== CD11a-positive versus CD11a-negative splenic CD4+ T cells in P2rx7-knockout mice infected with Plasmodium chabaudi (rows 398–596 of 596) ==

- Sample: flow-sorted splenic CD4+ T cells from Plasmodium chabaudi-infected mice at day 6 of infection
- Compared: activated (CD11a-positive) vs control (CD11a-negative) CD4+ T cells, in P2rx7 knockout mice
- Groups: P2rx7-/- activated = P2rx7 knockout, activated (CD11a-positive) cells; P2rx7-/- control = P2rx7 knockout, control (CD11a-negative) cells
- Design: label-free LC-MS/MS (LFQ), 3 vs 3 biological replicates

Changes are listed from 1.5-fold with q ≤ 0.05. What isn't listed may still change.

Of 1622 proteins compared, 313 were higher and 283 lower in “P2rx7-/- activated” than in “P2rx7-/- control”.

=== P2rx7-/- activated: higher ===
Psmc3: 1.7x, 3/3 agree; Strap: 1.7x, 3/3 agree; Uchl5: 1.7x, 3/3 agree; Phf6: 1.7x, 3/3 agree; Txnl1: 1.7x, 3/3 agree; Atxn2l: 1.7x, 3/3 agree; Srp68: 1.7x, 3/3 agree; Msh2: 1.7x, 3/3 agree.
Canx: 1.7x, 3/3 agree; Hnrnpdl: 1.7x, 3/3 agree; Abcf2: 1.7x, 3/3 agree; Rbbp7: 1.7x, 3/3 agree; Psmc6: 1.7x, 3/3 agree; Eef2: 1.7x, 3/3 agree; Nasp: 1.7x, 3/3 agree; Rpl14: 1.7x, 3/3 agree.
Rpl23: 1.7x, 3/3 agree; Dnajc2: 1.7x, 3/3 agree; Gtf2i: 1.7x, 3/3 agree; Rps11: 1.7x, 3/3 agree; Rpl7: 1.7x, 3/3 agree; Kars1: 1.7x, 3/3 agree; Rpl22: 1.7x, 3/3 agree; Hnrnpab: 1.7x, 3/3 agree.
Srpk1: 1.7x, 3/3 agree; Etf1: 1.7x, 3/3 agree; Utp3: 1.7x, 3/3 agree; Eif3m: 1.7x, 3/3 agree; Syncrip: 1.7x, 3/3 agree; Rpl15: 1.7x, 3/3 agree; Xpo5: 1.6x, 3/3 agree; Rpl12: 1.6x, 3/3 agree.
Pdap1: 1.6x, 3/3 agree; Rps8: 1.6x, 3/3 agree; Ddx21: 1.6x, 3/3 agree; Rpn1: 1.6x, 3/3 agree; Lars1: 1.6x, 3/3 agree; Nudt5: 1.6x, 3/3 agree; Manf: 1.6x, 3/3 agree; Rpl13: 1.6x, 3/3 agree.
Ptprcap: 1.6x, 3/3 agree; Psmb6: 1.6x, 3/3 agree; Ssrp1: 1.6x, 3/3 agree; Hspa9: 1.6x, 3/3 agree; Tars1: 1.6x, 3/3 agree; Psmc2: 1.6x, 3/3 agree; Hsp90ab1: 1.6x, 3/3 agree; Rps5: 1.6x, 3/3 agree.
Hnrnph1: 1.6x, 3/3 agree; Nup62: 1.6x, 3/3 agree; Rpl10a: 1.6x, 3/3 agree; Psmd3: 1.6x, 3/3 agree; Rpsa: 1.6x, 3/3 agree; Rps9: 1.6x, 3/3 agree; Rpl18a: 1.6x, 3/3 agree; Edc4: 1.6x, 3/3 agree.
Rpl27a: 1.6x, 3/3 agree; Naca: 1.6x, 3/3 agree; Aprt: 1.6x, 3/3 agree; Glg1: 1.6x, 3/3 agree; Eif4h: 1.6x, 3/3 agree; Eif2s1: 1.6x, 3/3 agree; Rpl13a: 1.6x, 3/3 agree; Eif4g2: 1.6x, 3/3 agree.
Ddost: 1.6x, 3/3 agree; Rpl24: 1.6x, 3/3 agree; Rps7: 1.6x, 3/3 agree; Rps16: 1.6x, 3/3 agree; Ppp4c: 1.6x, 2/2 agree; Nudcd2: 1.6x, 3/3 agree; Rplp2: 1.6x, 3/3 agree; Aimp1: 1.6x, 3/3 agree.
Rps2: 1.6x, 3/3 agree; Acly: 1.6x, 3/3 agree; Rpl38: 1.6x, 3/3 agree; Kif5b: 1.6x, 3/3 agree; Ube2k: 1.6x, 3/3 agree; Rpl18: 1.6x, 3/3 agree; Rps25: 1.5x, 3/3 agree; Ppib: 1.5x, 3/3 agree.
Ikzf1: 1.5x, 3/3 agree; Psmd11: 1.5x, 3/3 agree; Rps15a: 1.5x, 3/3 agree; Tra2a: 1.5x, 3/3 agree; Rpl27: 1.5x, 3/3 agree; Grk2: 1.5x, 3/3 agree; Rpl4: 1.5x, 3/3 agree; Mtrex: 1.5x, 3/3 agree.
Hspa14: 1.5x, 3/3 agree; Txndc5: 1.5x, 3/3 agree; Sgta: 1.5x, 3/3 agree; Prmt1: 1.5x, 3/3 agree; Drg1: 1.5x, 3/3 agree; Eif3c: 1.5x, 3/3 agree; Glrx3: 1.5x, 3/3 agree; Rack1: 1.5x, 3/3 agree.
Rplp0: 1.5x, 3/3 agree; Tomm22: 1.5x, 3/3 agree; Ddx39a: 1.5x, 3/3 agree; Hspd1: 1.5x, 3/3 agree; Psmd4: 1.5x, 3/3 agree; Rps4x: 1.5x, 3/3 agree; Nup93: 1.5x, 3/3 agree; Agfg1: 1.5x, 3/3 agree.
Lrpprc: 1.5x, 3/3 agree; Pgk1: 1.5x, 3/3 agree; Rpl7a: 1.5x, 3/3 agree; Nrdc: 1.5x, 3/3 agree.

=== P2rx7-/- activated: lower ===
Arhgef1: 1.8x, 3/3 agree; Cstf3: 1.8x, 3/3 agree; Bcat2: 1.8x, 3/3 agree; Pitpna: 1.8x, 3/3 agree; Dnajc8: 1.8x, 3/3 agree; Trnt1: 1.8x, 3/3 agree; Rprd1b: 1.8x, 3/3 agree; Anxa5: 1.7x, 3/3 agree; Psme1: 1.7x, 3/3 agree; Cpne1: 1.7x, 3/3 agree; Cyria: 1.7x, 3/3 agree; Pmm2: 1.7x, 3/3 agree; Prkcb: 1.7x, 3/3 agree; Gmfb: 1.7x, 3/3 agree; Ilf3: 1.7x, 3/3 agree; Hnrnph2: 1.7x, 2/2 agree; Akap13: 1.7x, 3/3 agree; Pdha1: 1.7x, 3/3 agree; Fkbp3: 1.7x, 3/3 agree; H1-4: 1.7x, 3/3 agree; Grap2: 1.7x, 3/3 agree; Prdx3: 1.7x, 3/3 agree; Git2: 1.7x, 3/3 agree; Slc25a12: 1.7x, 3/3 agree; Mndal: 1.7x, 3/3 agree.
Ptpn18: 1.7x, 3/3 agree; Hdhd5: 1.7x, 2/2 agree; Tmx3: 1.7x, 2/2 agree; Eno1: 1.7x, 3/3 agree; Dnpep: 1.7x, 3/3 agree; Smap: 1.7x, 2/2 agree; Tsn: 1.7x, 3/3 agree; Capns1: 1.7x, 3/3 agree; Gpx4: 1.7x, 2/2 agree; Ppp1r11: 1.7x, 3/3 agree; Psmd5: 1.7x, 3/3 agree; Acadl: 1.6x, 3/3 agree; Snx12: 1.6x, 3/3 agree; Capn1: 1.6x, 3/3 agree; Exosc6: 1.6x, 3/3 agree; Isg20: 1.6x, 3/3 agree; Cd3e: 1.6x, 3/3 agree; Purb: 1.6x, 3/3 agree; Trir: 1.6x, 3/3 agree; Clip1: 1.6x, 3/3 agree; Hnrnpul2: 1.6x, 3/3 agree; Tsr1: 1.6x, 2/2 agree; Sfxn3: 1.6x, 3/3 agree; Tes: 1.6x, 3/3 agree; Akr7a2: 1.6x, 2/2 agree.
Stk38: 1.6x, 3/3 agree; Rac2: 1.6x, 3/3 agree; Snu13: 1.6x, 3/3 agree; Dis3: 1.6x, 3/3 agree; Nutf2: 1.6x, 3/3 agree; Fubp1: 1.6x, 3/3 agree; Sh3kbp1: 1.6x, 3/3 agree; Acap1: 1.6x, 3/3 agree; Psmb9: 1.6x, 3/3 agree; Cnn2: 1.6x, 3/3 agree; Aco2: 1.6x, 3/3 agree; Cdc42: 1.6x, 3/3 agree; Cbx3: 1.6x, 3/3 agree; Ahcy: 1.6x, 3/3 agree; Inpp1: 1.6x, 3/3 agree; Twf2: 1.6x, 3/3 agree; Echs1: 1.6x, 3/3 agree; Crip1: 1.6x, 3/3 agree; Pdlim2: 1.6x, 3/3 agree; Stat6: 1.6x, 2/2 agree; Api5: 1.6x, 3/3 agree; Cfl1: 1.6x, 3/3 agree; Akr1a1: 1.6x, 2/2 agree; Npc2: 1.6x, 3/3 agree; Hk1: 1.5x, 3/3 agree.
Frg1: 1.5x, 3/3 agree; Hcfc1: 1.5x, 3/3 agree; Tra2b: 1.5x, 3/3 agree; Pdcd6: 1.5x, 3/3 agree; Add1: 1.5x, 3/3 agree; Mat2b: 1.5x, 3/3 agree; Arf1/Arf3/Arf2: 1.5x, 3/3 agree; Ddx47: 1.5x, 3/3 agree; Ankrd44: 1.5x, 3/3 agree; Prpsap2: 1.5x, 3/3 agree; Rhog: 1.5x, 3/3 agree; Myl12b/Myl9: 1.5x, 3/3 agree; Arhgap1: 1.5x, 3/3 agree; Septin6: 1.5x, 3/3 agree; Snrpd3: 1.5x, 3/3 agree; H2bu2/H2bc26/H2bc21: 1.5x, 3/3 agree.